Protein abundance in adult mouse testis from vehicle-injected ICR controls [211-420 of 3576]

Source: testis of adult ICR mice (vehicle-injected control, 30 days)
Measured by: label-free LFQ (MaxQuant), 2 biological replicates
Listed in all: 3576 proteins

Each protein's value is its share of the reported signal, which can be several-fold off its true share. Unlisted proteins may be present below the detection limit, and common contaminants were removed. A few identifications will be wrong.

Map4 (Microtubule-associated protein 4): 0.089%; Ldha (L-lactate dehydrogenase A chain): 0.088%; Anxa5 (Annexin A5): 0.088%; Rplp2 (Large ribosomal subunit protein P2): 0.088%; Rpl28 (Large ribosomal subunit protein eL28): 0.088%; Mtch2 (Mitochondrial carrier homolog 2): 0.087%; Pfn1 (Profilin-1): 0.087%; Thop1 (Thimet oligopeptidase): 0.087%.
St13 (Hsc70-interacting protein): 0.086%; Lgals1 (Galectin-1): 0.084%; Dhx9 (ATP-dependent RNA helicase A): 0.084%; Glul (Glutamine synthetase): 0.084%; Pdia4 (Protein disulfide-isomerase A4): 0.083%; Crat (Carnitine O-acetyltransferase): 0.083%; Armt1 (Damage-control phosphatase ARMT1): 0.083%; Rps3a (Small ribosomal subunit protein eS1): 0.083%.
Gdi2 (Rab GDP dissociation inhibitor beta): 0.083%; Vcl (Vinculin): 0.083%; Pdilt (Protein disulfide-isomerase-like protein of the testis): 0.082%; Hagh (Hydroxyacylglutathione hydrolase, mitochondrial): 0.082%; Ahcy (Adenosylhomocysteinase): 0.081%; Rpl7 (Large ribosomal subunit protein uL30): 0.081%; Rplp0 (Large ribosomal subunit protein uL10): 0.081%; Gmps (GMP synthase [glutamine-hydrolyzing]): 0.08%.
Anxa2 (Annexin A2): 0.08%; Man2a2 (Alpha-mannosidase 2x): 0.08%; Prdx4 (Peroxiredoxin-4): 0.08%; Rpl7a (Large ribosomal subunit protein eL8): 0.08%; Atp1a1 (Sodium/potassium-transporting ATPase subunit alpha-1): 0.08%; Tubb3 (Tubulin beta-3 chain): 0.079%; Hadhb (Trifunctional enzyme subunit beta, mitochondrial): 0.079%; Manf (Mesencephalic astrocyte-derived neurotrophic factor): 0.079%.
Rpl32 (Large ribosomal subunit protein eL32): 0.078%; Tubb5 (Tubulin beta-5 chain): 0.078%; Rpl18 (Large ribosomal subunit protein eL18): 0.077%; C3 (Complement C3): 0.077%; Atp2a2 (Sarcoplasmic/endoplasmic reticulum calcium ATPase 2): 0.077%; Creld2 (Protein disulfide isomerase Creld2): 0.077%; Arl3 (ADP-ribosylation factor-like protein 3): 0.077%; Xpnpep1 (Xaa-Pro aminopeptidase 1): 0.077%.
Acrbp (Acrosin-binding protein): 0.075%; Gsta4 (Glutathione S-transferase A4): 0.074%; Kiaa1210 (Acrosomal protein KIAA1210): 0.074%; Cpt2 (Carnitine O-palmitoyltransferase 2, mitochondrial): 0.074%; Ptma (Prothymosin alpha): 0.073%; Tdrd6 (Tudor domain-containing protein 6): 0.073%; Cenpv (Centromere protein V): 0.073%; Rpn2 (Dolichyl-diphosphooligosaccharide--protein glycosyltransferase subunit 2): 0.073%.
Lztfl1 (Leucine zipper transcription factor-like protein 1): 0.072%; Ranbp1 (Ran-specific GTPase-activating protein): 0.072%; Rps16 (Small ribosomal subunit protein uS9): 0.072%; Cops7b (COP9 signalosome complex subunit 7b): 0.072%; Serpina3k (Serine protease inhibitor A3K): 0.071%; Sptan1 (Spectrin alpha chain, non-erythrocytic 1): 0.071%; Sfpq (Splicing factor, proline- and glutamine-rich): 0.071%; Rpsa (Small ribosomal subunit protein uS2): 0.071%.
Ube2l3 (Ubiquitin-conjugating enzyme E2 L3): 0.07%; Lancl1 (Glutathione S-transferase LANCL1): 0.07%; Lyar (Cell growth-regulating nucleolar protein): 0.069%; Hnrnpd (Heterogeneous nuclear ribonucleoprotein D0): 0.068%; Tsks (Testis-specific serine kinase substrate): 0.068%; Psap (Prosaposin): 0.068%; Hk1 (Hexokinase-1): 0.068%; Elob (Elongin-B): 0.068%.
Tardbp (TAR DNA-binding protein 43): 0.068%; Spa17 (Sperm surface protein Sp17): 0.068%; Actc1/Acta1 (Actin, alpha cardiac muscle 1): 0.067%; Gpd1 (Glycerol-3-phosphate dehydrogenase [NAD(+)], cytoplasmic): 0.067%; Clu (Clusterin): 0.067%; Fxr1 (RNA-binding protein FXR1): 0.067%; Ptgr1 (Prostaglandin reductase 1): 0.067%; Apob (Apolipoprotein B-100): 0.067%.
Cox6c (Cytochrome c oxidase subunit 6C): 0.067%; Eef1d (Elongation factor 1-delta): 0.067%; Hsd3b1 (3 beta-hydroxysteroid dehydrogenase/Delta 5-->4-isomerase type 1): 0.067%; Cycs (Cytochrome c, somatic): 0.067%; Rab11b/Rab11a (Ras-related protein Rab-11B): 0.066%; Lrpap1 (Alpha-2-macroglobulin receptor-associated protein): 0.066%; Rack1 (Small ribosomal subunit protein RACK1): 0.066%; Dbil5 (Diazepam-binding inhibitor-like 5): 0.066%.
Hbb-b2 (Hemoglobin subunit beta-2): 0.066%; Cfap36 (Cilia- and flagella-associated protein 36): 0.065%; Rps8 (Small ribosomal subunit protein eS8): 0.065%; Pdhb (Pyruvate dehydrogenase E1 component subunit beta, mitochondrial): 0.065%; Ube2n (Ubiquitin-conjugating enzyme E2 N): 0.065%; Ywhab (14-3-3 protein beta/alpha): 0.065%; Vars1 (Valine--tRNA ligase): 0.064%; Ropn1l (Ropporin-1-like protein): 0.064%.
Tktl2 (Transketolase-like protein 2): 0.064%; Arf5 (ADP-ribosylation factor 5): 0.063%; Cox5a (Cytochrome c oxidase subunit 5A, mitochondrial): 0.063%; Rdh11 (Retinol dehydrogenase 11): 0.063%; Sod2 (Superoxide dismutase [Mn], mitochondrial): 0.063%; Slc25a3 (Solute carrier family 25 member 3): 0.062%; Lmna (Prelamin-A/C): 0.062%; Ace (Angiotensin-converting enzyme): 0.062%.
Mtco2 (Cytochrome c oxidase subunit 2): 0.062%; Hdgfl1 (HDGF like 1): 0.062%; Pa2g4 (Proliferation-associated protein 2G4): 0.062%; Park7 (Parkinson disease protein 7 homolog): 0.062%; Ephx1 (Epoxide hydrolase 1): 0.061%; Psmc2 (26S proteasome regulatory subunit 7): 0.061%; Atp5pb (ATP synthase peripheral stalk subunit b, mitochondrial): 0.061%; Akr1cl (Aldo-keto reductase family 1, member C-like): 0.061%.
Rab2a/Rab2b (Ras-related protein Rab-2A): 0.061%; Tpm1 (Tropomyosin 1, alpha): 0.061%; Gsta3 (Glutathione S-transferase A3): 0.061%; Art3 (Ecto-ADP-ribosyltransferase 3): 0.06%; Rps2 (Small ribosomal subunit protein uS5): 0.06%; Pcbp2 (Poly(rC)-binding protein 2): 0.06%; Gstp1/Gstp2 (Glutathione S-transferase P 1): 0.06%; Ganab (Neutral alpha-glucosidase AB): 0.06%.
Nrdc (Nardilysin): 0.059%; Ruvbl1 (RuvB-like 1): 0.058%; Eprs1 (Bifunctional glutamate/proline--tRNA ligase): 0.058%; Rpl17 (Large ribosomal subunit protein uL22): 0.058%; Psma6 (Proteasome subunit alpha type-6): 0.057%; Hadh (Hydroxyacyl-coenzyme A dehydrogenase, mitochondrial): 0.057%; Hspd1 (60 kDa heat shock protein, mitochondrial): 0.057%; Serpinb6 (Serpin B6): 0.057%.
Rps5 (Small ribosomal subunit protein uS7): 0.057%; Rpl10a (Large ribosomal subunit protein uL1): 0.057%; Atp5pd (ATP synthase peripheral stalk subunit d, mitochondrial): 0.057%; Ptbp2 (Polypyrimidine tract-binding protein 2): 0.057%; Atp5po (ATP synthase peripheral stalk subunit OSCP, mitochondrial): 0.057%; Prkar1a (cAMP-dependent protein kinase type I-alpha regulatory subunit): 0.056%; Odf1 (Outer dense fiber protein 1): 0.056%; Ddb1 (DNA damage-binding protein 1): 0.056%.
Psma5 (Proteasome subunit alpha type-5): 0.056%; Rpl12 (Large ribosomal subunit protein uL11): 0.055%; Ogdh (2-oxoglutarate dehydrogenase complex component E1): 0.055%; Rps12 (Small ribosomal subunit protein eS12): 0.055%; Eif5a/Eif5a2 (Eukaryotic translation initiation factor 5A-1): 0.055%; Eif3a (Eukaryotic translation initiation factor 3 subunit A): 0.055%; Ropn1 (Ropporin-1): 0.055%; Phpt1 (14 kDa phosphohistidine phosphatase): 0.055%.
Tcp11 (T-complex protein 11): 0.054%; Pfkp (ATP-dependent 6-phosphofructokinase, platelet type): 0.054%; Aldh7a1 (Alpha-aminoadipic semialdehyde dehydrogenase): 0.054%; Ptpa (Serine/threonine-protein phosphatase 2A activator): 0.054%; Uba2 (SUMO-activating enzyme subunit 2): 0.054%; Erlin2 (Erlin-2): 0.054%; Uchl3/Uchl4 (Ubiquitin carboxyl-terminal hydrolase isozyme L3): 0.053%; Impa1 (Inositol monophosphatase 1): 0.053%.
Rpl26 (Large ribosomal subunit protein uL24): 0.053%; Apoa1 (Apolipoprotein A-I): 0.053%; Ppib (Peptidyl-prolyl cis-trans isomerase B): 0.053%; Ighg2b (Immunoglobulin heavy constant gamma 2B): 0.053%; Cyp11a1 (Cholesterol side-chain cleavage enzyme, mitochondrial): 0.053%; Grn (Progranulin): 0.053%; Elavl1 (ELAV-like protein 1): 0.053%; Adam2 (Disintegrin and metalloproteinase domain-containing protein 2): 0.053%.
Txndc2 (Thioredoxin domain-containing protein 2): 0.053%; Nmes1 (Normal mucosa of esophagus-specific gene 1 protein): 0.052%; Vdac1 (Non-selective voltage-gated ion channel VDAC1): 0.052%; Rps20 (Small ribosomal subunit protein uS10): 0.052%; Prkaca/Prkacb (cAMP-dependent protein kinase catalytic subunit alpha): 0.052%; Atp5c1 (ATP synthase subunit gamma): 0.052%; Srsf2 (Serine/arginine-rich splicing factor 2): 0.052%; Ndufs1 (NADH-ubiquinone oxidoreductase 75 kDa subunit, mitochondrial): 0.052%.
Rbmxl2: 0.052%; Tuba1b (Tubulin alpha-1B chain): 0.051%; Shcbp1l (Testicular spindle-associated protein SHCBP1L): 0.051%; Rpl13 (Large ribosomal subunit protein eL13): 0.051%; Dnaja4 (DnaJ homolog subfamily A member 4): 0.051%; Ctsd (Cathepsin D): 0.051%; Rab10 (Ras-related protein Rab-10): 0.051%; Ddx1 (ATP-dependent RNA helicase DDX1): 0.051%.
Rpl30 (Large ribosomal subunit protein eL30): 0.051%; Aldh9a1 (4-trimethylaminobutyraldehyde dehydrogenase): 0.051%; Akr1a1 (Aldo-keto reductase family 1 member A1): 0.051%; Atox1 (Copper transport protein ATOX1): 0.051%; Rpl18a (Large ribosomal subunit protein eL20): 0.05%; Lmnb1 (Lamin-B1): 0.05%; Rpl11 (Large ribosomal subunit protein uL5): 0.05%; Rps26 (Small ribosomal subunit protein eS26): 0.05%.
Smcp (Sperm mitochondrial-associated cysteine-rich protein): 0.05%; Rbbp4 (Histone-binding protein RBBP4): 0.05%; Farsb (Phenylalanine--tRNA ligase beta subunit): 0.05%; Fkbp1a (Peptidyl-prolyl cis-trans isomerase FKBP1A): 0.05%; Atic (Bifunctional purine biosynthesis protein ATIC): 0.05%; Sord (Sorbitol dehydrogenase): 0.049%; Psmd1 (26S proteasome non-ATPase regulatory subunit 1): 0.049%; Ppp5c (Serine/threonine-protein phosphatase 5): 0.049%.
Ywhag (14-3-3 protein gamma): 0.049%; Rab14 (Ras-related protein Rab-14): 0.049%; H2bc1 (Histone H2B type 1-A): 0.049%; Fdxr (NADPH:adrenodoxin oxidoreductase, mitochondrial): 0.048%; Taldo1 (Transaldolase): 0.048%; Col6a1 (Collagen alpha-1(VI) chain): 0.048%; Gk2 (Glycerol kinase 2): 0.048%; Myh9 (Myosin-9): 0.048%.
Ivd (Isovaleryl-CoA dehydrogenase, mitochondrial): 0.048%; Rpl35a (Large ribosomal subunit protein eL33): 0.048%; Acaa2 (3-ketoacyl-CoA thiolase, mitochondrial): 0.048%; Ces1d (Carboxylesterase 1D): 0.048%; Xpo1 (Exportin-1): 0.048%; Prdx3 (Thioredoxin-dependent peroxide reductase, mitochondrial): 0.047%; Pgrmc1 (Membrane-associated progesterone receptor component 1): 0.047%; Rps13 (Small ribosomal subunit protein uS15): 0.047%.
Myef2 (Myelin expression factor 2): 0.047%; Pspc1 (Paraspeckle component 1): 0.047%; Rab6a/Rab6b (Ras-related protein Rab-6A): 0.047%; Lrrc46 (Leucine-rich repeat-containing protein 46): 0.047%; Sae1 (SUMO-activating enzyme subunit 1): 0.047%; Pafah1b1 (Platelet-activating factor acetylhydrolase IB subunit beta): 0.046%; Cirbp (Cold-inducible RNA-binding protein): 0.046%; Zpbp (Zona pellucida-binding protein 1): 0.046%.
Adh5 (Alcohol dehydrogenase class-3): 0.046%; Ppp2r1a (Serine/threonine-protein phosphatase 2A 65 kDa regulatory subunit A alpha isoform): 0.046%.